Rattus norvegicus Dnajc15 DnaJ (Hsp40) homolog, subfamily C, member 15 (Predicted), isoform CRA_a

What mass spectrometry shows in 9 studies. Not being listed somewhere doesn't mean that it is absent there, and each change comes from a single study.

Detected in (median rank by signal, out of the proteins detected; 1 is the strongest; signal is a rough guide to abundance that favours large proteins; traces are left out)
primitive heart tube  #2900 of 7100 (1 study)
cardiomyocytes  #3000 of 5500 (1 study)
heart primordium  #3500 of 7200 (1 study)
spermatids  #2900 of 4200 (1 study)
heart  #4000 of 6500 (2 studies, 3900 to 4200)
kidney tubules  #4100 of 5900 (1 study)

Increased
colonic epithelial cells isolated from male Wistar Munich rats; bile acid diet (1% w/w, 10 days) vs control diet: 1.7-fold (n=5)

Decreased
membrane-enriched fraction of rat L6 myoblast cell line differentiated into myotubes; 3 days of differentiation vs undifferentiated myoblasts: 1.7-fold (n=3)
membrane-enriched fraction of rat L6 myoblast cell line differentiated into myotubes; 7-day myotubes vs undifferentiated myoblasts: 1.7-fold (n=3)

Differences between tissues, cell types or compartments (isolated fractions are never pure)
Rattus norvegicus INS-1E cells; membrane fraction vs total lysate: 2.6-fold higher (n=3)